== Rattus norvegicus rCG_30479 (Large ribosomal subunit protein uL30) ==

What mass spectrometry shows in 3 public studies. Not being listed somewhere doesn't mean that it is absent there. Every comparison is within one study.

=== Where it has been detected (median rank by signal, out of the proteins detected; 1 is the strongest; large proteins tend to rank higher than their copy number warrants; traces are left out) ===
INS-1E cells	rank 100 of 2500 (1 study)
cardiomyocyte-neuron co-culture	rank 280 of 2500 (1 study)
visual cortex	rank 1100 of 1900 (1 study)